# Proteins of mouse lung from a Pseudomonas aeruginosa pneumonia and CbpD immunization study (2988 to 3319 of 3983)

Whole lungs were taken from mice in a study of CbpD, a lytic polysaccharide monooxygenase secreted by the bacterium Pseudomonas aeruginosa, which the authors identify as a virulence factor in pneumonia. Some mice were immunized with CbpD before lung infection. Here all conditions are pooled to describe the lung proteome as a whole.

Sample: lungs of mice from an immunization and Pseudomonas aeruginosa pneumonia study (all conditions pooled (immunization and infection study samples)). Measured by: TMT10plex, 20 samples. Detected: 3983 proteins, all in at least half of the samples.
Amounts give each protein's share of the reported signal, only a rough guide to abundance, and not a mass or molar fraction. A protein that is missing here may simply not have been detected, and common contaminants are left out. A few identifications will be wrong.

- Uros [P51163]  24 ppm
- Ppwd1 [Q8CEC6]  24 ppm
- Cox5b [P19536]  24 ppm
- Rps27l [Q6ZWY3]  24 ppm
- Galt [Q03249]  24 ppm
- Bola1 [Q9D8S9]  24 ppm
- Csnk2b [P67871]  24 ppm
- Tuba8 [Q9JJZ2]  24 ppm
- Sf3b5 [Q923D4]  24 ppm
- Thtpa [Q8JZL3]  23 ppm
- Oga [Q9EQQ9]  23 ppm
- Tgfb1 [P04202]  23 ppm
- Parn [Q8VDG3]  23 ppm
- Sos1/Sos2 [Q62245]  23 ppm, seen in 10 of 20
- Stx11 [Q9D3G5]  23 ppm
- Tspan8 [Q8R3G9]  23 ppm
- Mmrn2 [A6H6E2]  23 ppm
- Ppp6r1 [Q7TSI3]  23 ppm, seen in 10 of 20
- Sorl1 [O88307]  23 ppm
- Elac2 [Q80Y81]  23 ppm
- Tek [Q02858]  23 ppm
- Bclaf1 [Q8K019]  23 ppm
- Daam1 [Q8BPM0]  23 ppm
- Hspb8 [Q9JK92]  23 ppm
- Ppp4r2 [Q0VGB7]  23 ppm
- Emb [P21995]  23 ppm
- Vps45 [P97390]  23 ppm, seen in 10 of 20
- Syne1 [Q6ZWR6]  23 ppm
- Nudt4 [Q8R2U6]  23 ppm
- Nppa [P05125]  23 ppm
- Abr [Q5SSL4]  23 ppm
- Cwc15 [Q9JHS9]  23 ppm
- Mustn1 [Q99JI1]  23 ppm
- Txnip [Q8BG60]  23 ppm
- Mrto4 [Q9D0I8]  23 ppm
- Grap [Q9CX99]  23 ppm
- Prpf40a [Q9R1C7]  23 ppm
- Isg20 [Q9JL16]  23 ppm
- Sec11a [Q9R0P6]  23 ppm
- Rangap1 [P46061]  23 ppm
- Nid2 [O88322]  23 ppm
- Necap1 [Q9CR95]  23 ppm
- Ighv14-1 [A0A075B5R4]  23 ppm
- Sec24c [G3X972]  23 ppm
- D2hgdh [Q8CIM3]  23 ppm
- Ikbkg [O88522]  23 ppm
- Tp53rkb [Q99PW4]  22 ppm
- P4ha2 [Q60716]  22 ppm
- Rrs1 [Q9CYH6]  22 ppm
- Amy2a5 [P00688]  22 ppm
- Gnao1 [P18872]  22 ppm
- Rpf2 [Q9JJ80]  22 ppm
- Pwp1 [Q99LL5]  22 ppm
- Col1a2 [Q01149]  22 ppm
- Srgap2 [Q91Z67]  22 ppm
- Vamp8 [O70404]  22 ppm
- L3hypdh [Q9CXA2]  22 ppm
- Arih1 [Q9Z1K5]  22 ppm
- Dtd1 [Q9DD18]  22 ppm, seen in 10 of 20
- Cert1 [Q9EQG9]  22 ppm
- Diaph2 [O70566]  22 ppm, seen in 10 of 20
- Acy3 [Q91XE4]  22 ppm
- Ntmt1 [Q8R2U4]  22 ppm
- Dock2 [Q8C3J5]  22 ppm
- Smndc1 [Q8BGT7]  22 ppm
- Mbl1 [P39039]  22 ppm, seen in 10 of 20
- Zc3h4 [Q6ZPZ3]  22 ppm
- Gtf2f1 [Q3THK3]  22 ppm
- Snrpa [Q62189]  22 ppm, seen in 10 of 20
- Tcirg1 [Q9JHF5]  22 ppm
- Lpcat1 [Q3TFD2]  22 ppm
- Zc2hc1a [Q8BJH1]  22 ppm
- Sftpa1 [P35242]  22 ppm
- Gp5 [O08742]  22 ppm
- Pdzd2 [E9Q1M1]  22 ppm
- Hars2 [Q99KK9]  22 ppm, seen in 10 of 20
- Eloa [Q8CB77]  21 ppm
- Mcfd2 [Q8K5B2]  21 ppm
- Hmgn1 [P18608]  21 ppm
- Wdr13 [Q91V09]  21 ppm
- Sort1 [Q6PHU5]  21 ppm
- Ighv5-12-4 [P18524]  21 ppm
- Sp110 [Q8BVK9]  21 ppm, seen in 10 of 20
- Ltbp4 [Q8K4G1]  21 ppm
- Skic3 [F8VPK0]  21 ppm
- Skic2 [Q6NZR5]  21 ppm
- Acbd3 [Q8BMP6]  21 ppm
- Ighv1-82 [A0A0B4J1J7]  21 ppm, seen in 18 of 20
- Ppp2r5a [Q6PD03]  21 ppm
- Gcc2 [Q8CHG3]  21 ppm
- Mapk12 [O08911]  21 ppm
- Camk1d [Q8BW96]  21 ppm
- Armc1 [Q9D7A8]  21 ppm
- Eef1e1 [Q9D1M4]  21 ppm
- Sash1 [P59808]  21 ppm
- Coro2b [Q8BH44]  21 ppm
- Cep170 [Q6A065]  21 ppm
- Hexim1 [Q8R409]  21 ppm, seen in 10 of 20
- Htatip2 [Q9Z2G9]  21 ppm
- Dctn6 [Q9WUB4]  21 ppm
- Cbx5 [Q61686]  21 ppm, seen in 10 of 20
- Rnf181 [Q9CY62]  21 ppm
- Slc29a1 [Q9JIM1]  21 ppm
- Vti1b [O88384]  21 ppm
- Gbp9 [Q8BTS3]  21 ppm
- Smu1 [Q3UKJ7]  21 ppm
- Znf207 [Q9JMD0]  21 ppm
- Ighv1-15 [A0A0A6YXA5]  21 ppm
- Rpl36a [P83882]  21 ppm
- Pank4 [Q80YV4]  21 ppm
- Mst1 [P26928]  21 ppm
- Spock2 [Q9ER58]  21 ppm
- H2-Q4 [Q8HWB2]  21 ppm
- Acvrl1 [Q61288]  21 ppm
- Hscb [Q8K3A0]  21 ppm, seen in 10 of 20
- Mob2 [Q8VI63]  21 ppm, seen in 10 of 20
- Ppp2r5e [Q61151]  20 ppm
- Cstf3 [Q99LI7]  20 ppm
- Tdrd7 [Q8K1H1]  20 ppm
- Prex2 [Q3LAC4]  20 ppm
- Drg2 [Q9QXB9]  20 ppm
- Fahd2a [Q3TC72]  20 ppm
- Gmpr [Q9DCZ1]  20 ppm
- Sqstm1 [Q64337]  20 ppm
- Thbs4/Comp/Thbs3 [Q9Z1T2]  20 ppm
- Samsn1 [P57725]  20 ppm
- Igkv12-46 [A0A140T8P6]  20 ppm, seen in 19 of 20
- Cfap418 [Q3UJP5]  20 ppm
- Ppp1r10 [Q80W00]  20 ppm
- Trappc2l [Q9JME7]  20 ppm
- Hectd3 [Q3U487]  20 ppm, seen in 10 of 20
- Mup3 [P04939]  20 ppm, seen in 10 of 20
- Nup98 [Q6PFD9]  20 ppm
- B4galnt1 [Q09200]  20 ppm, seen in 10 of 20
- Ablim3 [Q69ZX8]  20 ppm
- Adissp [Q9D1K7]  20 ppm
- Ubp1 [Q811S7]  20 ppm, seen in 10 of 20
- Vps33b [P59016]  20 ppm
- Plin4 [O88492]  20 ppm
- Dut [Q9CQ43]  20 ppm
- Dpf2 [Q61103]  20 ppm
- Emp2 [O88662]  20 ppm
- Sfxn3 [Q91V61]  20 ppm
- Ythdf1 [P59326]  20 ppm
- Trir [Q9D735]  20 ppm
- Vav3 [Q9R0C8]  20 ppm
- Lars2 [Q8VDC0]  20 ppm
- Brix1 [Q9DCA5]  20 ppm
- Rwdd4 [Q9CPR1]  20 ppm
- Sec22b [O08547]  20 ppm
- Selenow [P63300]  20 ppm
- Anks1a [P59672]  20 ppm
- Fbxo7 [Q3U7U3]  20 ppm
- Pelo [Q80X73]  20 ppm, seen in 10 of 20
- Sec23b [Q9D662]  20 ppm
- Timm44 [O35857]  19 ppm
- Mfge8 [P21956]  19 ppm
- Neb [A0A571BF58]  19 ppm
- Bag2 [Q91YN9]  19 ppm
- Ubfd1 [Q78JW9]  19 ppm
- Shroom3 [Q9QXN0]  19 ppm
- Fut11 [Q8BHC9]  19 ppm
- Hm13 [Q9D8V0]  19 ppm
- Ncbp2 [Q9CQ49]  19 ppm
- Il1b [P10749]  19 ppm
- Ccdc12 [Q8R344]  19 ppm
- Fhod1 [Q6P9Q4]  19 ppm
- Mxra8 [Q9DBV4]  19 ppm
- Gpm6a [P35802]  19 ppm
- Map3k20 [Q9ESL4]  19 ppm
- Sdf2l1 [Q9ESP1]  19 ppm
- Ubxn6 [Q99PL6]  19 ppm
- Mmab [Q9D273]  19 ppm
- Erc2 [Q6PH08]  19 ppm
- Ppp2r5d [Q7TNL5]  19 ppm
- Uchl1 [Q9R0P9]  19 ppm
- Naa10 [Q9QY36]  19 ppm
- Ggct [Q9D7X8]  19 ppm
- Csnk1d/Csnk1e [Q9DC28]  19 ppm
- Mier1 [Q5UAK0]  19 ppm
- Pde2a [Q922S4]  19 ppm
- Slc6a14 [Q9JMA9]  19 ppm
- Plekhf2 [Q91WB4]  19 ppm
- Smarca2 [Q6DIC0]  19 ppm
- Erh [P84089]  19 ppm
- Serpina7 [P61939]  19 ppm
- Rhd [Q8CF94]  19 ppm
- Dnajc2 [P54103]  19 ppm
- Rsph9 [Q9D9V4]  19 ppm
- Yy1 [Q00899]  19 ppm
- Abat [P61922]  19 ppm
- Taok1 [Q5F2E8]  19 ppm
- Cd5l [Q9QWK4]  19 ppm
- Atad1 [Q9D5T0]  19 ppm
- Nt5c3b [Q3UFY7]  18 ppm
- Alox5ap [P30355]  18 ppm, seen in 10 of 20
- Trip11 [E9Q512]  18 ppm
- Ripk2 [P58801]  18 ppm
- Emd [O08579]  18 ppm
- Coa7 [Q921H9]  18 ppm
- Hmox1 [P14901]  18 ppm
- Stau1 [Q9Z108]  18 ppm
- Pam [P97467]  18 ppm
- Jpt1 [P97825]  18 ppm
- Dnase2 [P56542]  18 ppm
- Tmem30a [Q8VEK0]  18 ppm
- Treml1 [Q8K558]  18 ppm
- Colec12 [Q8K4Q8]  18 ppm
- Nudt12 [Q9DCN1]  18 ppm
- Raph1 [F2Z3U3]  18 ppm
- Limd1 [Q9QXD8]  18 ppm
- Ptprf [A2A8L5]  18 ppm
- Cldn18 [P56857]  18 ppm
- Strn [O55106]  18 ppm
- Aqp5 [Q9WTY4]  18 ppm
- Lnpk [Q7TQ95]  18 ppm
- Aamp [J3QN89]  18 ppm
- Nup93 [Q8BJ71]  18 ppm
- Pon2 [Q62086]  18 ppm
- Brox [Q8K2Q7]  18 ppm
- H2-Q1 [O19441]  18 ppm
- Nckap1l [Q8K1X4]  18 ppm
- Irf9 [Q61179]  18 ppm
- Ptrhd1 [D3Z4S3]  18 ppm
- Jak1 [P52332]  18 ppm
- Fam221a [Q8C790]  18 ppm
- Ldlr [P35951]  18 ppm
- Dhrs7 [Q9CXR1]  18 ppm
- Dis3 [Q9CSH3]  18 ppm
- Mtx2 [O88441]  18 ppm
- Pcbd1 [P61458]  18 ppm
- Iqsec1 [Q8R0S2]  18 ppm, seen in 10 of 20
- Irf2bp2 [E9Q1P8]  18 ppm
- Rnaseh2c [Q9CQ18]  18 ppm
- Prxl2a [Q9CYH2]  17 ppm
- Dnajb6 [O54946]  17 ppm
- Rpp30 [O88796]  17 ppm
- Taco1 [Q8K0Z7]  17 ppm, seen in 10 of 20
- Rgs10 [Q9CQE5]  17 ppm
- Cdk5 [P49615]  17 ppm
- Cmtr1 [Q9DBC3]  17 ppm, seen in 10 of 20
- Mbd2 [Q9Z2E1]  17 ppm, seen in 10 of 20
- Mtmr2 [Q9Z2D1]  17 ppm
- Tradd [Q3U0V2]  17 ppm
- Pik3r1 [P26450]  17 ppm
- Tspan15 [F7BWT7]  17 ppm
- Exoc1 [Q8R3S6]  17 ppm
- Cd68 [P31996]  17 ppm
- Lipf [Q9CPP7]  17 ppm
- Irgm2 [A0A140LIF8]  17 ppm
- Ighv4-1 [P01812]  17 ppm
- Nhp2 [Q9CRB2]  17 ppm
- Fkbp7 [O54998]  17 ppm
- Mrpl49 [Q9CQ40]  17 ppm, seen in 10 of 20
- Hip1r [Q9JKY5]  17 ppm
- Stx3 [Q64704]  17 ppm
- Cul2 [Q9D4H8]  17 ppm, seen in 10 of 20
- Scn3b [Q8BHK2]  17 ppm
- Mtm1 [Q9Z2C5]  17 ppm
- Cxadr [P97792]  17 ppm
- Map7d1 [A2AJI0]  17 ppm
- Slc25a20 [Q9Z2Z6]  17 ppm
- Nudt14 [Q9D142]  17 ppm
- Abraxas2 [Q3TCJ1]  17 ppm
- Nme3 [Q9WV85]  17 ppm, seen in 10 of 20
- Mipep [A6H611]  17 ppm
- Cdh11 [P55288]  17 ppm
- Txnrd3 [Q99MD6]  17 ppm
- Nostrin [Q6WKZ7]  17 ppm, seen in 10 of 20
- Ncbp1 [Q3UYV9]  17 ppm
- Deptor [Q570Y9]  17 ppm
- Pfdn4 [Q3UWL8]  17 ppm
- Ehhadh [Q9DBM2]  17 ppm
- Phf6 [Q9D4J7]  17 ppm
- Sh3glb2 [Q8R3V5]  17 ppm
- Tax1bp1 [Q3UKC1]  17 ppm, seen in 10 of 20
- Exosc8 [Q9D753]  17 ppm
- Ebna1bp2 [Q9D903]  17 ppm
- Manba [Q8K2I4]  17 ppm
- Opa3 [Q505D7]  16 ppm
- Plekha1 [Q8BUL6]  16 ppm, seen in 10 of 20
- Sec63 [Q8VHE0]  16 ppm
- Rer1 [Q9CQU3]  16 ppm
- Ppil3 [Q9D6L8]  16 ppm
- Phldb1 [Q6PDH0]  16 ppm
- Dad1 [P61804]  16 ppm
- Igkv12-98 [A0A075B5K9]  16 ppm
- Mrpl4 [Q9DCU6]  16 ppm
- Proz [Q9CQW3]  16 ppm
- Macrod1 [Q922B1]  16 ppm
- Hikeshi [Q9DD02]  16 ppm
- Uchl5 [Q9WUP7]  16 ppm
- Sfr1 [Q8BP27]  16 ppm
- Bag6 [Q9Z1R2]  16 ppm
- Polr2c [P97760]  16 ppm
- Ndufa2 [Q9CQ75]  16 ppm
- Q8VE95 (UPF0598 protein C8orf82 homolog)  16 ppm
- Rfk [Q8CFV9]  16 ppm
- Pik3c2a [Q61194]  16 ppm
- Gamt [O35969]  16 ppm
- Stag2 [O35638]  16 ppm
- Mrpl48 [Q8JZS9]  16 ppm
- Plod2 [Q9R0B9]  16 ppm
- Qtrt1 [Q9JMA2]  16 ppm
- Emc1 [Q8C7X2]  16 ppm
- Pfkfb3 [A7UAK5]  16 ppm
- Plin1 [Q8CGN5]  16 ppm
- Sycp2 [Q9CUU3]  16 ppm, seen in 10 of 20
- Commd1 [Q8K4M5]  16 ppm
- Slc25a10 [Q9QZD8]  16 ppm
- Nelfe [P19426]  16 ppm
- Cpsf1 [Q9EPU4]  16 ppm
- Tspan7 [Q62283]  15 ppm
- Gtf2i [Q9ESZ8]  15 ppm
- Bad [Q61337]  15 ppm
- Gcc1 [Q9D4H2]  15 ppm
- Dglucy [Q8BH86]  15 ppm
- Cherp [Q8CGZ0]  15 ppm, seen in 10 of 20
- Tars3 [Q8BLY2]  15 ppm, seen in 10 of 20
- Exosc6 [Q8BTW3]  15 ppm
- Stam2 [O88811]  15 ppm
- Pak1ip1 [Q9DCE5]  15 ppm
- Iglc2/Iglc3 [P01844]  15 ppm
- Osbpl6 [Q8BXR9]  15 ppm
- Ssu72 [Q9CY97]  15 ppm
- Ppp4c [P97470]  15 ppm
- Jpt2 [Q6PGH2]  15 ppm
- Dnajc1 [Q61712]  15 ppm
- Mtmr6 [Q8VE11]  15 ppm
- Samm50 [Q8BGH2]  15 ppm, seen in 10 of 20
- Pbld2/Pbld1 [Q9CXN7]  15 ppm, seen in 10 of 20
- Phax [Q9JJT9]  15 ppm